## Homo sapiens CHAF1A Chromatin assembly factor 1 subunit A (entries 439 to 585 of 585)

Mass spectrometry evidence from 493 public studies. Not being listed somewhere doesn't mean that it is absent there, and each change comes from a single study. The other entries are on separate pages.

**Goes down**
human PC3 cells | compound T (48 h) vs DMSO | 3.5-fold (n=3)
human PC-3 prostate cancer cells | β-boswellic acid (50 µM, 48 h) vs untreated | 3.2-fold (n=3)
human ReNcell neural stem cells differentiated into neurons | day 3 vs day 0 of neuronal induction, 2D culture | 4.9-fold (n=2)
human ReNcell neural stem cells differentiated into neurons | day 8 vs day 0 of neuronal induction, 2D culture | 8.5-fold (n=2)
human ReNcell neural stem cells differentiated into neurons | day 18 vs day 0 of neuronal induction, 2D culture | 5.1-fold (n=2)
human ReNcell neural stem cells differentiated into neurons | day 3 vs day 0 of neuronal induction, 3D culture | 3.7-fold (n=2); this study has 2 more such comparisons
human SH-SY5Y neuroblastoma cells | retinoic acid then retinoic acid plus TPA in 10% FBS for 6 days vs undifferentiated | 2-fold (n=3)
human SH-SY5Y neuroblastoma cells | differentiation for 10 days vs undifferentiated, wild type | 5.7-fold (n=3)
human SKBR3 cells | 10-fold excess cysteine vs complete medium (24 h) | 1.7-fold (n=3)
human SU-DHL-6 diffuse large B cell lymphoma cells | DOT1L inhibitor plus EZH2 inhibitor vs DMSO | 1.5-fold (n=4)
human SW1222 colorectal cancer cells | hypoxia vs normoxia, both at pH 7.4 | 1.9-fold (n=3)
human SW1222 colorectal cancer cells | hypoxia vs normoxia, both at pH 6.4 | 3.7-fold (n=3)
human SW1222 colorectal cancer cells | acidic pH 6.4 vs pH 7.4, both in hypoxia | 2.5-fold (n=3)
intact dorsal forebrain-enriched telencephalic organoids grown from human H9 embryonic stem cells | day 60 vs day 40 | 1.7-fold (n=3)
intact dorsal forebrain-enriched telencephalic organoids grown from human H9 embryonic stem cells | day 90 vs day 60 | 1.6-fold (n=3)
formalin-fixed paraffin-embedded testis biopsies from men with azoospermia | Sertoli cell only syndrome vs obstructive azoospermia with normal spermatogenesis | 1.8-fold (n=9)
PMA-differentiated human THP-1 macrophages | MVA infection (12 h) vs mock-infected (12 h) | 1.5-fold (n=2)
human U1 promonocytic cells latently infected with HIV-1 | DON vs untreated | 1.4-fold (n=3)
human U1 promonocytic cells latently infected with HIV-1 | DON plus prostratin vs untreated | 1.5-fold (n=3)
human U2OS osteosarcoma cells | Nutlin-3a (24 h) vs DMSO, in parental cells | 2-fold (n=10)
human U2OS osteosarcoma cells | Nutlin-3a (24 h) vs DMSO, in RFX7 knock-out cells | 2.8-fold (n=10)
human U937 promonocytic cells | DON plus prostratin vs untreated | 1.3-fold (n=3)
human VL-17A cells (HepG2 derivative overexpressing alcohol dehydrogenase and CYP2E1) | 100 mM ethanol for 48 h vs untreated | 2.4-fold (n=5)
human WaGa Merkel cell carcinoma cells | TA shRNA knockdown vs no knockdown, both with doxycycline for 9 days | quantified only in control (n=3)
human WERI-RB1 retinoblastoma cells | etoposide-resistant WERI-ETOR vs parental WERI-RB1 | 1.6-fold (n=5)
human WI-38 fibroblast cells | aging vs control | 5.3-fold

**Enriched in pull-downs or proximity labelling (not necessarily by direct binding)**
anti-FLAG pull-downs from human HCT116 colon cancer cells | FLAG-MAPK1 pull-down vs empty vector pull-down | 11-fold (n=6)
anti-FLAG pull-downs from human HEK293 cells stably expressing FLAG-HA-tagged proteins | KAT6A wild-type pull-down vs GFP alone | quantified only in KAT6A wild-type (n=2)
streptavidin pull-downs of biotinylated proteins from human HEK293T cells | N-terminal BirA-PAX3-FOXO1 proximity labelling vs BirA alone | 4.3-fold (n=4)
streptavidin pull-downs of biotinylated proteins from human HEK293T cells | C-terminal BirA-PAX3-FOXO1 proximity labelling vs BirA alone | 3.9-fold (n=4)
streptavidin pull-downs from human HEK293T cells expressing TurboID, treated with biotin | TurboID-FOXQ1 pull-down vs TurboID alone | 9.9-fold (n=4)
streptavidin pull-downs from human 293T cells expressing TurboID | TurboID-FOXD1 pull-down vs TurboID alone | 3.8-fold (n=3)
streptavidin pull-downs from human 293T cells expressing TurboID | TurboID-FOXI1 pull-down vs TurboID alone | 7.4-fold (n=3)
streptavidin pull-downs from human 293T cells expressing TurboID | TurboID-FOXN4 pull-down vs TurboID alone | 11-fold (n=3)
streptavidin-bead pull-downs from human HEK293T cell lysate | nucleosome pull-down vs empty beads | quantified only in nucleosome (n=3)
streptavidin-bead pull-downs from human HEK293T cell lysate | chromatosome (unmodified H1.2) pull-down vs empty beads | quantified only in chromatosome unmodified (n=3)
anti-FLAG pull-downs from human HKE3 colon cancer cells | FLAG-MAPK1 pull-down vs empty vector pull-down | 9.6-fold (n=6)
RIME pull-downs from human LNCaP prostate cancer cells | ARNTL pull-down vs IgG, cells treated with enzalutamide for 48 h | quantified only in ARNTL enzalutamide (n=4)
human NCI-H69 small cell lung cancer cells | EZH2 ProtA-TurboID vs IgG control, after DMSO | 2.4-fold (n=3)
nucleic acid affinity pull-downs from lysates of human THP-1 cells | poly(I:C) vs poly(C) | quantified only in poly(I:C) (n=4)
streptavidin pull-downs from human U2OS Flp-In T-REx cells expressing TurboID fusions, induced with tetracycline for 24 h | TurboID-Δ133p53α pull-down vs TurboID alone | 3-fold (n=3)
streptavidin pull-downs from human U2OS Flp-In T-REx cells expressing TurboID fusions, induced with tetracycline for 24 h | TurboID-Δ133p53β pull-down vs TurboID alone | 2.3-fold (n=3)
streptavidin pull-downs from human U2OS Flp-In T-REx cells expressing TurboID fusions, induced with tetracycline for 24 h | TurboID-Δ40p53α pull-down vs TurboID alone | 4.6-fold (n=3)

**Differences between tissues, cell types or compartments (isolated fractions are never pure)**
Homo sapiens cultured cells | nucleus vs cytoplasm in mock-infected cells | 49-fold higher (n=4)
Homo sapiens | fibroblasts vs iPSCs | 3.1-fold lower (n=3)
Homo sapiens | foreskin fibroblasts vs H9 embryonic stem cells | 2.1-fold lower (n=3)
Homo sapiens | foreskin fibroblasts vs HS980 embryonic stem cells | 2.3-fold lower (n=3)
Homo sapiens HEK293F cells | nuclear fraction vs cytoplasmic fraction | 8-fold higher (n=4)
human HEK293T cells expressing cleavable epitope-tagged REEP5 | microsomes vs cell lysate | 1.5-fold lower (n=3)
human HEK293T cells expressing cleavable epitope-tagged SEC61b | microsomes vs cell lysate | 2.7-fold lower (n=3)
Homo sapiens | HepG2 cells vs PH5CH hepatocytes | 1.9-fold lower (n=3)
Homo sapiens | HT-29 cells vs iPSCs | 2.2-fold lower (n=3)
Homo sapiens | HUVECs vs iPSCs | 8-fold lower (n=3)
human neural stem cells | nucleus vs whole cell input | 11-fold higher (n=4)
human neural stem cells | nucleus vs cytosol | 20-fold higher (n=4)
Homo sapiens | hSYN1::dTomato+ neurons vs SOX2::EGFP+ progenitors at day 40 | 4.1-fold lower (n=3)
Homo sapiens | RKO cells vs iPSCs | 1.4-fold lower (n=3)

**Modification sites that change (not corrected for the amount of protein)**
K467 acetylation (Q13111): human HAP1 cells | HDAC3 knockout with catalytically inactive HDAC3 vs wild type | 1.4-fold higher (n=3)
K674 acetylation (Q13111): human HAP1 cells | HDAC3 knockout with catalytically inactive HDAC3 vs wild type | 1.5-fold higher (n=3)
S123 phosphorylation (Q13111): human OVCAR5 ovarian cancer cells | cisplatin for 24 h vs untreated, V5 control cells | 2.1-fold lower (n=4)
S123 phosphorylation (Q13111): human OVCAR5 ovarian cancer cells | cisplatin for 24 h vs untreated, V5-CT45 cells | 3.7-fold lower (n=4)
S141 phosphorylation (Q13111): human HMEC-1 microvascular endothelial cells | calcium ionophore-derived EVs (30 min) vs PBS | 1.7-fold higher (n=3)
S141 phosphorylation (Q13111): human Jurkat T cells | activation for 6 h vs unstimulated | 3.5-fold lower (n=3)
S141 phosphorylation (Q13111): human MIA PaCa-2 pancreatic cancer cells | MRTX1257 (24 h) vs DMSO | 1.6-fold lower (n=4)
S141 phosphorylation (Q13111): human pancreatic ductal adenocarcinoma cells | copanlisib (24 h) vs vehicle control (24 h) | 1.9-fold lower (n=3)
S141 phosphorylation (Q13111): human pancreatic ductal adenocarcinoma cells | copanlisib plus subasumstat (24 h) vs vehicle control (24 h) | 1.9-fold lower (n=3)
S141 phosphorylation (Q13111): human retinal pigment epithelial cells | okadaic acid vs untreated | 1.4-fold lower (n=3)
S141 phosphorylation (Q13111): human RPE1 epithelial cells | DYRK1B-SFB overexpression (doxycycline, 36 h) vs DYRK1B control line | 3.6-fold lower (n=2)
S141 phosphorylation (Q13111): human RPE-1 retinal pigment epithelial cells | DYRK1A(WT)-SFB overexpression vs parental | 2.3-fold lower (n=4)
S141 phosphorylation (Q13111): human RPE-1 retinal pigment epithelial cells | kinase-dead DYRK1A(K188R)-SFB vs wild-type DYRK1A-SFB overexpression | 4.1-fold higher (n=4)
S143 phosphorylation (Q13111): human pluripotent stem cells differentiating into cerebral organoids | 8 days vs 0 min of differentiation | 1.5-fold lower (n=4)
S177 phosphorylation (Q13111): human PANC-1 pancreatic carcinoma cells | vvDD-IL2 vaccinia virus infection vs mock | 1.6-fold higher (n=4)
S199 phosphorylation (Q13111): human PANC-1 pancreatic carcinoma cells | vvDD-IL2 vaccinia virus infection vs mock | 1.3-fold higher (n=4)
S203 phosphorylation (Q13111): human DLD-1 cells | 10% serum (10 min) vs untreated | 2.6-fold lower (n=4)
S203 phosphorylation (Q13111): human NCI-H358 lung cancer cells | MRTX1257 (24 h) vs DMSO | 1.6-fold lower (n=4)
S203 phosphorylation (Q13111): human Jurkat T cells | activation for 6 h vs unstimulated | 3-fold lower (n=3)
S203 phosphorylation (Q13111): human MIA PaCa-2 pancreatic cancer cells | MRTX1257 (24 h) vs DMSO | 1.5-fold lower (n=4)
S203 phosphorylation (Q13111): human pancreatic ductal adenocarcinoma cells | copanlisib plus subasumstat (24 h) vs vehicle control (24 h) | 1.6-fold lower (n=3)
S203 phosphorylation (Q13111): human pluripotent stem cells differentiating into cerebral organoids | 8 days vs 0 min of differentiation | 1.9-fold lower (n=4)
S203 phosphorylation (Q13111): human SW837 colorectal cancer cells | MRTX1257 (24 h) vs DMSO | 1.4-fold lower (n=4)
S203 phosphorylation (Q13111): human U251 glioblastoma cells | 10 µM ALGERNON (72 h) vs untreated | 2-fold higher (n=4)
S255 phosphorylation (Q13111): human BL-2 Burkitt lymphoma cells | rapamycin vs DMSO, both with anti-IgM | 1.7-fold higher (n=2)
S255 phosphorylation (Q13111): FACS-sorted erythroid cells from in vitro differentiation of human CD34+ hematopoietic stem and progenitor cells | orthochromatic stage vs polychromatophilic stage | 5.1-fold lower (n=4)
S255 phosphorylation (Q13111): human pancreatic ductal adenocarcinoma cells | copanlisib plus subasumstat (24 h) vs vehicle control (24 h) | 1.7-fold lower (n=3)
S255 phosphorylation (Q13111): human RPE-1 retinal pigment epithelial cells | DYRK1A(WT)-SFB overexpression vs parental | 2.3-fold lower (n=4)
S255 phosphorylation (Q13111): human RPE-1 retinal pigment epithelial cells | kinase-dead DYRK1A(K188R)-SFB vs wild-type DYRK1A-SFB overexpression | 2.1-fold higher (n=4)
S310 phosphorylation (Q13111): human DLD-1 cells | 10% serum (10 min) vs untreated | 3.6-fold lower (n=4)
S329 phosphorylation (Q13111): human BL-2 Burkitt lymphoma cells | 30 min anti-IgM stimulation vs unstimulated, both with DMSO solvent | 4.7-fold lower (n=2)
S329 phosphorylation (Q13111): human SW-480 colorectal adenocarcinoma cells | LB-100 (4 µM, 12 h) vs untreated | 2.9-fold higher (n=4)
S54 phosphorylation (Q13111): human BL-2 Burkitt lymphoma cells | 30 min anti-IgM stimulation vs unstimulated, both with DMSO solvent | 1.4-fold lower (n=2)
S54 phosphorylation (Q13111): human pancreatic ductal adenocarcinoma cells | copanlisib plus subasumstat (24 h) vs vehicle control (24 h) | 1.7-fold lower (n=3)
S65 phosphorylation (Q13111): human SW837 colorectal cancer cells | MRTX1257 (72 h) vs DMSO | 2.1-fold lower (n=4)
S71 phosphorylation (Q13111): human A549 cells | HBSS starvation (1 h) vs fed DMEM | 1.8-fold lower (n=6)
S772 phosphorylation (Q13111): human RPE1 epithelial cells | DYRK1B-SFB overexpression (doxycycline, 36 h) vs DYRK1B control line | 1.4-fold lower (n=2)
S772 phosphorylation (Q13111): human RPE-1 retinal pigment epithelial cells | DYRK1A(WT)-SFB overexpression vs parental | 3.2-fold lower (n=4)
S772 phosphorylation (Q13111): human RPE-1 retinal pigment epithelial cells | kinase-dead DYRK1A(K188R)-SFB vs wild-type DYRK1A-SFB overexpression | 3-fold higher (n=4)
S775 phosphorylation (Q13111): human 59M ovarian cancer cells | CT45 siRNA vs control siRNA, untreated | 1.5-fold higher (n=4)
S775 phosphorylation (Q13111): human BL-2 Burkitt lymphoma cells | 30 min anti-IgM stimulation vs unstimulated, both with DMSO solvent | 1.3-fold higher (n=2)
S775 phosphorylation (Q13111): human NCI-H358 lung cancer cells | MRTX1257 (24 h) vs DMSO | 1.3-fold lower (n=4)
S775 phosphorylation (Q13111): human HCT116 cells | Salmonella infection (30 min) vs uninfected | 1.6-fold higher (n=3)
S775 phosphorylation (Q13111): human HCT116 cells | Salmonella infection for 2 h vs 30 min | 1.9-fold lower (n=3)
S775 phosphorylation (Q13111): human foreskin fibroblast HFF-1 cells | monkeypox virus infection (12 h) vs mock | quantified only in mock 12 h (n=5)
S775 phosphorylation (Q13111): human MIA PaCa-2 pancreatic cancer cells | MRTX1257 (24 h) vs DMSO | 1.6-fold lower (n=4)
S775 phosphorylation (Q13111): human OVCAR5 ovarian cancer cells | cisplatin for 24 h vs untreated, V5-CT45 cells | 2.6-fold higher (n=4)
S803 phosphorylation (Q13111): human BL-2 Burkitt lymphoma cells | 30 min anti-IgM stimulation vs unstimulated, both with DMSO solvent | 1.4-fold higher (n=2)
S803 phosphorylation (Q13111): human retinal pigment epithelial cells | USP7 inhibitor (2 h) vs untreated | 6-fold higher (n=3)
S803 phosphorylation (Q13111): human retinal pigment epithelial cells | USP7 inhibitor (4 h) vs untreated | 6.8-fold higher (n=2)
S803 phosphorylation (Q13111): human retinal pigment epithelial cells | okadaic acid vs untreated | 3.7-fold higher (n=3)
S806 phosphorylation (Q13111): human retinal pigment epithelial cells | USP7 inhibitor (2 h) vs untreated | 5.7-fold higher (n=3)
S806 phosphorylation (Q13111): human retinal pigment epithelial cells | USP7 inhibitor (4 h) vs untreated | 6.4-fold higher (n=2)
S806 phosphorylation (Q13111): human retinal pigment epithelial cells | okadaic acid vs untreated | 3.4-fold higher (n=3)
S868 phosphorylation (Q13111): human RPE1 epithelial cells | DYRK1B-SFB overexpression (doxycycline, 36 h) vs DYRK1B control line | 4.2-fold lower (n=2)
S873 phosphorylation (Q13111): human A549 cells | HBSS starvation (1 h) vs fed DMEM | 2-fold lower (n=6)
S873 phosphorylation (Q13111): human BL-2 Burkitt lymphoma cells | 30 min anti-IgM stimulation vs unstimulated, both with DMSO solvent | 1.8-fold lower (n=2)
S873 phosphorylation (Q13111): human OVCAR5 ovarian cancer cells | cisplatin for 24 h vs untreated, V5 control cells | 2.5-fold lower (n=4)
S873 phosphorylation (Q13111): human PANC-1 pancreatic carcinoma cells | vvDD-IL2 vaccinia virus infection vs mock | 2.1-fold lower (n=4)
S873 phosphorylation (Q13111): human pancreatic ductal adenocarcinoma cells | copanlisib plus subasumstat (24 h) vs vehicle control (24 h) | 2-fold lower (n=3)
S873 phosphorylation (Q13111): human SU-DHL-4 cells | additional 10% serum (10 min) vs untreated | 1.7-fold higher (n=4)
S951 phosphorylation (Q13111): human MIA PaCa-2 pancreatic cancer cells | MRTX1257 (24 h) vs DMSO | 1.4-fold lower (n=4)
S951 phosphorylation (Q13111): human pancreatic ductal adenocarcinoma cells | copanlisib plus subasumstat (24 h) vs vehicle control (24 h) | 1.6-fold lower (n=3)
S951 phosphorylation (Q13111): human retinal pigment epithelial cells | USP7 inhibitor (2 h) vs untreated | 1.5-fold lower (n=3)
S951 phosphorylation (Q13111): human retinal pigment epithelial cells | USP7 inhibitor (4 h) vs untreated | 1.4-fold lower (n=2)
S951 phosphorylation (Q13111): human RPE1 epithelial cells | DYRK1B-SFB overexpression (doxycycline, 36 h) vs DYRK1B control line | 4.6-fold lower (n=2)
S951 phosphorylation (Q13111): human RPE-1 retinal pigment epithelial cells | DYRK1A(WT)-SFB overexpression vs parental | 2.9-fold lower (n=4)
S951 phosphorylation (Q13111): human RPE-1 retinal pigment epithelial cells | kinase-dead DYRK1A(K188R)-SFB vs wild-type DYRK1A-SFB overexpression | 2.6-fold higher (n=4)
S951 phosphorylation (Q13111): human SW-480 colorectal adenocarcinoma cells | LB-100 (4 µM, 12 h) vs untreated | 1.7-fold lower (n=4)
S951 phosphorylation (Q13111): human SW837 colorectal cancer cells | MRTX1257 (72 h) vs DMSO | 1.5-fold lower (n=4)
T259 phosphorylation (Q13111): human A549 cells | HBSS starvation (1 h) vs fed DMEM | 2.1-fold lower (n=6)
T259 phosphorylation (Q13111): human BL-2 Burkitt lymphoma cells | 30 min anti-IgM stimulation vs unstimulated, both with DMSO solvent | 1.4-fold lower (n=2)
T259 phosphorylation (Q13111): human NCI-H358 lung cancer cells | MRTX1257 (24 h) vs DMSO | 1.7-fold lower (n=4)
T259 phosphorylation (Q13111): human PANC-1 pancreatic carcinoma cells | vvDD-IL2 vaccinia virus infection vs mock | 1.6-fold lower (n=4)
T259 phosphorylation (Q13111): human pancreatic ductal adenocarcinoma cells | copanlisib (24 h) vs vehicle control (24 h) | 3.5-fold lower (n=3)
T259 phosphorylation (Q13111): human pancreatic ductal adenocarcinoma cells | copanlisib plus subasumstat (24 h) vs vehicle control (24 h) | 2.9-fold lower (n=3)
T316 phosphorylation (Q13111): human BT-474 cells | 10% serum (10 min) vs untreated | 5.1-fold lower (n=4)
T722 phosphorylation (Q13111): human BT-474 cells | 10% serum (10 min) vs untreated | 20-fold lower (n=4)
T722 phosphorylation (Q13111): human PANC-1 pancreatic carcinoma cells | vvDD-IL2 vaccinia virus infection vs mock | 2.4-fold lower (n=4)
T722 phosphorylation (Q13111): human pancreatic ductal adenocarcinoma cells | copanlisib (24 h) vs vehicle control (24 h) | 1.9-fold lower (n=3)
T722 phosphorylation (Q13111): human pancreatic ductal adenocarcinoma cells | copanlisib plus subasumstat (24 h) vs vehicle control (24 h) | 2-fold lower (n=3)
T770 phosphorylation (Q13111): human retinal pigment epithelial cells | USP7 inhibitor (2 h) vs untreated | 2-fold lower (n=3)
T770 phosphorylation (Q13111): human retinal pigment epithelial cells | USP7 inhibitor (4 h) vs untreated | 1.7-fold lower (n=2)
T770 phosphorylation (Q13111): human retinal pigment epithelial cells | okadaic acid vs untreated | 1.6-fold lower (n=3)
T865 phosphorylation (Q13111): human BL-2 Burkitt lymphoma cells | 30 min anti-IgM stimulation vs unstimulated, both with DMSO solvent | 1.8-fold lower (n=2)
T865 phosphorylation (Q13111): human NCI-H358 lung cancer cells | MRTX1257 (24 h) vs DMSO | 1.5-fold lower (n=4)
T865 phosphorylation (Q13111): human MIA PaCa-2 pancreatic cancer cells | MRTX1257 (24 h) vs DMSO | 2-fold lower (n=4)
T865 phosphorylation (Q13111): human ML-1 cells | 10% serum (10 min) vs untreated | 10-fold lower (n=4)
T865 phosphorylation (Q13111): human pluripotent stem cells differentiating into cerebral organoids | 4 days vs 0 min of differentiation | 1.4-fold lower (n=4)
T865 phosphorylation (Q13111): human pluripotent stem cells differentiating into cerebral organoids | 8 days vs 0 min of differentiation | 1.5-fold lower (n=4)